2-oxoadipate dehydrogenase complex component E1 (DHTKD1), Sus scrofa [A0A287ALM2]

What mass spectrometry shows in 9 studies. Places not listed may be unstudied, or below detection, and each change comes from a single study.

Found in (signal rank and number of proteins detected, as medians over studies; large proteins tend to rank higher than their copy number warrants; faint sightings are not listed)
kidney  no. 590 of 3300 (1 study)
liver  no. 1500 of 3700 (2 studies, 1100 to 1900)
heart left ventricle  no. 2400 of 3500 (1 study)
longissimus dorsi muscle  no. 2900 of 5100 (1 study)
pancreas  no. 3600 of 6500 (2 studies, 3500 to 3600)
anterior pituitary cells  no. 3800 of 6400 (1 study)

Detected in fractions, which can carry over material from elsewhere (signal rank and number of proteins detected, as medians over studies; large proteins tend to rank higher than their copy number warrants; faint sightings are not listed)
liver, microsomes  no. 470 of 1800 (1 study)